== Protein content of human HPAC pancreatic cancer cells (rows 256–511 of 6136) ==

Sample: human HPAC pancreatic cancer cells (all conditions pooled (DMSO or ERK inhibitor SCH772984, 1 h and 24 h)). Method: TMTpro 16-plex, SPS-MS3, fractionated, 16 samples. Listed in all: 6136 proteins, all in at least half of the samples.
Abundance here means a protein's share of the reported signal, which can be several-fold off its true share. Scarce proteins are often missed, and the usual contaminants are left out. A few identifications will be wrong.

256. NME2  0.06%
257. SYNCRIP  0.06%
258. PRDX2  0.06%
259. TPT1  0.06%
260. PARP1  0.059%
261. PSMD1  0.059%
262. GANAB  0.059%
263. DDX21  0.059%
264. RPSA/RPSA2  0.059%
265. PSMD2  0.059%
266. AHCY  0.058%
267. PDCD6IP  0.058%
268. G3BP1  0.058%
269. TES  0.058%
270. SF3B1  0.058%
271. PA2G4  0.057%
272. CAV1  0.057%
273. HDLBP  0.057%
274. IARS1  0.057%
275. EPPK1  0.057%
276. UBR4  0.057%
277. RPL29  0.057%
278. ECHS1  0.056%
279. CCT4  0.056%
280. COPA  0.056%
281. PPL  0.056%
282. SERPINH1  0.056%
283. SUPT16H  0.055%
284. KIF5B  0.055%
285. MUC1  0.055%
286. CSE1L  0.055%
287. RPL18A  0.055%
288. RUVBL1  0.055%
289. CCT7  0.055%
290. PCBP2  0.055%
291. CAD  0.054%
292. TCOF1  0.054%
293. DIAPH1  0.054%
294. GOT2  0.054%
295. AKR1B1  0.054%
296. VDAC2  0.054%
297. MAP4  0.054%
298. ARHGDIB  0.054%
299. NONO  0.054%
300. ACSL3  0.054%
301. RUVBL2  0.053%
302. CAPZA1  0.053%
303. CYCS  0.053%
304. PCNA  0.053%
305. UBE2N/UBE2NL  0.053%
306. LARS1  0.053%
307. PDLIM5  0.053%
308. IMUP  0.053%
309. RHOA  0.053%
310. EIF5B  0.052%
311. PRDX6  0.052%
312. SDHA  0.052%
313. TPP2  0.052%
314. CLIC4  0.052%
315. ITGA2  0.052%
316. ESYT1  0.052%
317. TNPO1  0.052%
318. EIF3L  0.051%
319. MCM4  0.051%
320. RPS24  0.051%
321. RPS7  0.051%
322. TPR  0.051%
323. SF3B2  0.051%
324. UGT1A10/UGT1A8  0.051%
325. DDX5  0.05%
326. PFKP  0.05%
327. SLK  0.05%
328. PTGES3  0.05%
329. GOT1  0.05%
330. RPS12  0.05%
331. RRM2  0.05%
332. SLC25A5  0.05%
333. QARS1  0.049%
334. ATP2A2  0.049%
335. EIF3B  0.049%
336. MCM6  0.049%
337. SEC31A  0.049%
338. DHX15  0.049%
339. ACTR3  0.049%
340. DDX17  0.049%
341. ERP29  0.048%
342. IMPDH2  0.048%
343. MARS1  0.048%
344. IDH1  0.048%
345. DPYSL2  0.048%
346. FBL  0.048%
347. ITPR3  0.048%
348. AP2A1  0.048%
349. SERPINB1  0.047%
350. RPL13  0.047%
351. ILF2  0.047%
352. PPP1CA  0.047%
353. LGALS3BP  0.047%
354. APEX1  0.046%
355. DDB1  0.046%
356. RPL7A  0.046%
357. MACROH2A1  0.046%
358. TMSB10  0.046%
359. YBX1  0.046%
360. GTF2I  0.046%
361. MTAP  0.045%
362. SF3B3  0.045%
363. RPL8  0.045%
364. YWHAQ  0.045%
365. JUP  0.045%
366. HNRNPAB  0.045%
367. VPS35  0.045%
368. APEH  0.045%
369. EVPL  0.045%
370. H2BC4/H2BC14/H2BC15/…  0.045%
371. PRMT1  0.045%
372. ACADVL  0.045%
373. FSCN1  0.044%
374. ALDH3A2  0.044%
375. PDLIM1  0.044%
376. DDX39B  0.044%
377. IARS2  0.044%
378. EFTUD2  0.044%
379. DDX1  0.044%
380. WARS1  0.044%
381. PPCS  0.044%
382. EIF4G2  0.044%
383. ITGB1  0.043%
384. GBA1  0.043%
385. LRBA  0.043%
386. HUWE1  0.043%
387. EIF3M  0.043%
388. CS  0.043%
389. GDA  0.043%
390. MYO6  0.043%
391. MARCKS  0.043%
392. PNP  0.043%
393. NCKAP1  0.043%
394. YWHAG  0.043%
395. ASPH  0.043%
396. RPL18  0.043%
397. UBA2  0.043%
398. RPS17  0.043%
399. PLIN3  0.042%
400. VDAC1  0.042%
401. RPS3A  0.042%
402. TARDBP  0.042%
403. AKR1A1  0.042%
404. GFPT1  0.042%
405. PSMC1  0.042%
406. UPF1  0.042%
407. AKR1C2  0.042%
408. TUFM  0.042%
409. IPO9  0.041%
410. GNE  0.041%
411. RTCB  0.041%
412. DKC1  0.041%
413. RPS26/RPS26P11  0.041%
414. ACIN1  0.041%
415. FLII  0.041%
416. ERAP1  0.041%
417. ADSS2  0.041%
418. ALCAM  0.041%
419. LMO7  0.041%
420. KARS1  0.041%
421. RPL24  0.04%
422. CAST  0.04%
423. DBI  0.04%
424. DYNC1I2  0.04%
425. GLUD1/GLUD2  0.04%
426. PHGDH  0.04%
427. TM9SF2  0.04%
428. PAICS  0.04%
429. CNOT1  0.039%
430. SCFD1  0.039%
431. RNPEP  0.039%
432. SMC1A  0.039%
433. SMC2  0.039%
434. NPC2  0.039%
435. TXNRD1  0.039%
436. H1-0  0.039%
437. LASP1  0.039%
438. PSMD3  0.039%
439. PACSIN2  0.039%
440. SLC12A2  0.038%
441. PSMC5  0.038%
442. PSMA6  0.038%
443. ETFA  0.038%
444. UGGT1  0.038%
445. VARS1  0.038%
446. TOP2A  0.038%
447. SMC3  0.038%
448. MUC5AC  0.038%
449. PSMB1  0.038%
450. PRKCSH  0.038%
451. PSMC2  0.038%
452. GMPS  0.038%
453. ARCN1  0.037%
454. RPL12  0.037%
455. TCERG1  0.037%
456. CKAP5  0.037%
457. RNH1  0.037%
458. RPL17  0.037%
459. PSMD13  0.037%
460. ETF1  0.037%
461. MYO1C  0.037%
462. COMT  0.037%
463. DSTN  0.037%
464. EPHA2  0.037%
465. SF3A1  0.037%
466. CALU  0.036%
467. ACACA  0.036%
468. RPL10  0.036%
469. CAMK2D  0.036%
470. LRRFIP1  0.036%
471. IMMT  0.036%
472. NUP205  0.036%
473. SPATS2L  0.036%
474. RPL5  0.036%
475. ABCE1  0.036%
476. ACAT1  0.036%
477. SDHB  0.036%
478. ACTG1  0.036%
479. GLRX3  0.035%
480. GOLGA4  0.035%
481. GOLGB1  0.035%
482. STT3B  0.035%
483. MCM3  0.035%
484. CNN2  0.035%
485. SH3BGRL3  0.035%
486. FUBP1  0.035%
487. TALDO1  0.035%
488. SRSF1  0.035%
489. RPS18  0.035%
490. DLAT  0.035%
491. RPL9  0.035%
492. RPL30  0.035%
493. EIF3E  0.035%
494. RPS8  0.035%
495. CAPZB  0.034%
496. FAM120A  0.034%
497. NASP  0.034%
498. NAXE  0.034%
499. CBX1  0.034%
500. HEATR1  0.034%
501. MDH1  0.034%
502. HSD17B4  0.034%
503. CSDE1  0.034%
504. DCTN1  0.034%
505. ZYX  0.034%
506. RPL13A  0.034%
507. ERO1A  0.033%
508. NOP58  0.033%
509. ARPC3  0.033%
510. FH  0.033%
511. NCAPD2  0.033%